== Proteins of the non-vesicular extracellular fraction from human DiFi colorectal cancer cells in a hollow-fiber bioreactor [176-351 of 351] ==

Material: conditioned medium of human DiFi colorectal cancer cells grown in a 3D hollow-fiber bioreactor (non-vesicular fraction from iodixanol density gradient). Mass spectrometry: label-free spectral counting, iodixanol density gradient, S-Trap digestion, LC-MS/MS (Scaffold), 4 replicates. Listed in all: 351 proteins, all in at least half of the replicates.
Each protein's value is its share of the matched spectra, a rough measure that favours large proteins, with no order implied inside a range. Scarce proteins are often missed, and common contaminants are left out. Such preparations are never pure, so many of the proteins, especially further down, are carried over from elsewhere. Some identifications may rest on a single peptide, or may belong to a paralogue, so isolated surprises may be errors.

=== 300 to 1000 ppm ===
  AP-2 complex subunit beta (AP2B1)
  DNA repair nuclease/redox regulator APEX1 (APEX1)
  Adipocyte plasma membrane-associated protein (APMAP)
  Actin-related protein 2/3 complex subunit 1B (ARPC1B)
  Zinc-alpha-2-glycoprotein (AZGP1)
  B-cell receptor-associated protein 31 (BCAP31)
  Calcyclin-binding protein (CACYBP)
  Calcium/calmodulin-dependent protein kinase type II subunit delta (CAMK2D)
  Adenylyl cyclase-associated protein 1 (CAP1)
  Calpain small subunit 1 (CAPNS1)
  CD81 antigen (CD81)
  Cell adhesion molecule CEACAM6 (CEACAM6)
  Claudin-3 (CLDN3)
  Claudin-4 (CLDN4)
  Calsyntenin-2 (CLSTN2)
  Casein kinase II subunit beta (CSNK2B)
  Cystatin-C (CST3)
  Cystatin-B (CSTB)
  DNA damage-binding protein 1 (DDB1)
  ATP-dependent RNA helicase DDX1 (DDX1)
  ATP-dependent RNA helicase A (DHX9)
  Dihydrolipoyl dehydrogenase, mitochondrial (DLD)
  Dihydrolipoyllysine-residue succinyltransferase component of 2-oxoglutarate dehydrogenase complex, mitochondrial (DLST)
  Scavenger receptor cysteine-rich domain-containing protein DMBT1 (DMBT1)
  Dipeptidyl peptidase 2 (DPP7)
  Extracellular matrix protein 1 (ECM1)
  Elongation factor 1-alpha 1 (EEF1A1)
  Mammalian ependymin-related protein 1 (EPDR1)
  Fibroblast growth factor-binding protein 1 (FGFBP1)
  Peptidyl-prolyl cis-trans isomerase FKBP4 (FKBP4)
  Aspartate aminotransferase, cytoplasmic (GOT1)
  Glutathione reductase, mitochondrial (GSR)
  Histone H1.5 (H1-5)
  Histone H3.3 (H3-3A)
  Histone H3.2 (H3C15)
  Heterogeneous nuclear ribonucleoprotein U (HNRNPU)
  Inosine-5'-monophosphate dehydrogenase 2 (IMPDH2)
  Integrin beta-4 (ITGB4)
  Lysine--tRNA ligase (KARS1)
  Voltage-gated potassium channel subunit beta-2 (KCNAB2)
  Keratin, type II cytoskeletal 8 (KRT8)
  LINE-1 retrotransposable element ORF1 protein (L1RE1)
  Lysosome-associated membrane glycoprotein 2 (LAMP2)
  Cytosol aminopeptidase (LAP3)
  L-lactate dehydrogenase B chain (LDHB)
  Cation-dependent mannose-6-phosphate receptor (M6PR)
  Protein mago nashi homolog (MAGOH)
  Matrin-3 (MATR3)
  Misshapen-like kinase 1 (MINK1)
  Myosin-9 (MYH9)
  Myosin light chain 6B (MYL6B)
  H/ACA ribonucleoprotein complex subunit 2 (NHP2)
  Polynucleotide 5'-hydroxyl-kinase NOL9 (NOL9)
  H/ACA ribonucleoprotein complex subunit 3 (NOP10)
  Nucleophosmin (NPM1)
  Neuropilin-1 (NRP1)
  Netrin-4 (NTN4)
  Olfactomedin-4 (OLFM4)
  Protein disulfide-isomerase (P4HB)
  Peptidyl-prolyl cis-trans isomerase NIMA-interacting 4 (PIN4)
  POTE ankyrin domain family member E (POTEE)
  Proteasome subunit alpha type-5 (PSMA5)
  Proteasome subunit beta type-2 (PSMB2)
  Retinoblastoma-binding protein 5 (RBBP5)
  Ribonuclease 4 (RNASE4)
  Large ribosomal subunit protein uL5 (RPL11)
  Large ribosomal subunit protein eL22 (RPL22)
  Large ribosomal subunit protein eL32 (RPL32)
  Large ribosomal subunit protein eL36 (RPL36)
  Large ribosomal subunit protein eL42 (RPL36A)
  Large ribosomal subunit protein eL43 (RPL37A)
  Large ribosomal subunit protein uL2 (RPL8)
  Small ribosomal subunit protein uS17 (RPS11)
  Small ribosomal subunit protein uS8 (RPS15A)
  Protein S100-A13 (S100A13)
  Protein S100-A16 (S100A16)
  Protein S100-P (S100P)
  Histone deacetylase complex subunit SAP18 (SAP18)
  Syntenin-1 (SDCBP)
  Glia-derived nexin (SERPINE2)
  N-sulphoglucosamine sulphohydrolase (SGSH)
  Neutral amino acid transporter B(0) (SLC1A5)
  Solute carrier family 2, facilitated glucose transporter member 1 (SLC2A1)
  Small nuclear ribonucleoprotein Sm D2 (SNRPD2)
  Small nuclear ribonucleoprotein Sm D3 (SNRPD3)
  Putative small nuclear ribonucleoprotein G-like protein 15 (SNRPGP15)
  Kunitz-type protease inhibitor 2 (SPINT2)
  Signal recognition particle 14 kDa protein (SRP14)
  Sushi repeat-containing protein SRPX2 (SRPX2)
  Serine/arginine-rich splicing factor 3 (SRSF3)
  Serine/arginine-rich splicing factor 4 (SRSF4)
  Stanniocalcin-2 (STC2)
  Synaptogyrin-2 (SYNGR2)
  Transaldolase (TALDO1)
  Tight junction protein 2 (TJP2)
  Transmembrane emp24 domain-containing protein 10 (TMED10)
  TRAF2 and NCK-interacting protein kinase (TNIK)
  Elongation factor Tu, mitochondrial (TUFM)
  Thioredoxin domain-containing protein 5 (TXNDC5)
  X-ray repair cross-complementing protein 6 (XRCC6)

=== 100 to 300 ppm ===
  Aminoacylase-1 (ACY1)
  Aminoacyl tRNA synthase complex-interacting multifunctional protein 1 (AIMP1)
  AP-2 complex subunit alpha-1 (AP2A1)
  Sodium/potassium-transporting ATPase subunit beta-1 (ATP1B1)
  Beta-2-microglobulin (B2M)
  Barrier-to-autointegration factor (BANF1)
  Bleomycin hydrolase (BLMH)
  CD151 antigen (CD151)
  Membrane cofactor protein (CD46)
  CD63 antigen (CD63)
  Cell adhesion molecule CEACAM1 (CEACAM1)
  Claudin-1 (CLDN1)
  Cochlin (COCH)
  Cystatin-F (CST7)
  Cytochrome c (CYCS)
  Dystroglycan 1 (DAG1)
  Protein DEK (DEK)
  Gamma-enolase (ENO2)
  Bifunctional glutamate/proline--tRNA ligase (EPRS1)
  Endoplasmic reticulum resident protein 44 (ERP44)
  Ezrin (EZR)
  F-BAR domain only protein 2 (FCHO2)
  Protein flightless-1 homolog (FLII)
  Filamin-B (FLNB)
  Polypeptide N-acetylgalactosaminyltransferase 2 (GALNT2)
  Histone H1.0 (H1-0)
  Histone H1.4 (H1-4)
  Heterogeneous nuclear ribonucleoproteins A2/B1 (HNRNPA2B1)
  Heterogeneous nuclear ribonucleoprotein R (HNRNPR)
  Heterogeneous nuclear ribonucleoprotein U-like protein 1 (HNRNPUL1)
  Heterogeneous nuclear ribonucleoprotein U-like protein 2 (HNRNPUL2)
  Heat shock cognate 71 kDa protein (HSPA8)
  Isocitrate dehydrogenase [NADP] cytoplasmic (IDH1)
  Interleukin enhancer-binding factor 2 (ILF2)
  Protein jagged-1 (JAG1)
  ER lumen protein-retaining receptor 1 (KDELR1)
  ER lumen protein-retaining receptor 2 (KDELR2)
  Kallikrein-10 (KLK10)
  Keratin, type I cytoskeletal 19 (KRT19)
  Keratin, type I cytoskeletal 20 (KRT20)
  La-related protein 1 (LARP1)
  Ribosomal biogenesis protein LAS1L (LAS1L)
  L-lactate dehydrogenase A chain (LDHA)
  Leucyl-cystinyl aminopeptidase (LNPEP)
  Malate dehydrogenase, cytoplasmic (MDH1)
  E3 ubiquitin-protein ligase MIB1 (MIB1)
  E3 ubiquitin-protein ligase MYCBP2 (MYCBP2)
  Nidogen-1 (NID1)
  Bifunctional phosphoribosylaminoimidazole carboxylase/phosphoribosylaminoimidazole succinocarboxamide synthetase (PAICS)
  Programmed cell death protein 6 (PDCD6)
  Protein phosphatase 1 regulatory subunit 3D (PPP1R3D)
  Peroxiredoxin-1 (PRDX1)
  Proteasome subunit beta type-7 (PSMB7)
  Transcriptional regulator protein Pur-beta (PURB)
  RNA-binding protein with serine-rich domain 1 (RNPS1)
  Large ribosomal subunit protein eL37 (RPL37)
  Small ribosomal subunit protein eS24 (RPS24)
  Small ribosomal subunit protein uS3 (RPS3)
  SWI/SNF complex subunit SMARCC1 (SMARCC1)
  U2 small nuclear ribonucleoprotein A' (SNRPA1)
  Small nuclear ribonucleoprotein F (SNRPF)
  Small nuclear ribonucleoprotein-associated protein N (SNRPN)
  Heterogeneous nuclear ribonucleoprotein Q (SYNCRIP)
  Threonine--tRNA ligase 1, cytoplasmic (TARS1)
  Transferrin receptor protein 1 (TFRC)
  Transmembrane 9 superfamily member 2 (TM9SF2)
  Transmembrane emp24 domain-containing protein 7 (TMED7)
  Transmembrane emp24 domain-containing protein 9 (TMED9)
  Transmembrane protein 33 (TMEM33)
  Transformer-2 protein homolog beta (TRA2B)
  tRNA (adenine(58)-N(1))-methyltransferase non-catalytic subunit TRM6 (TRMT6)
  Tetraspanin-6 (TSPAN6)
  Tetraspanin-8 (TSPAN8)
  Thioredoxin (TXN)
  UDP-glucose:glycoprotein glucosyltransferase 1 (UGGT1)
  Ubiquitin carboxyl-terminal hydrolase 14 (USP14)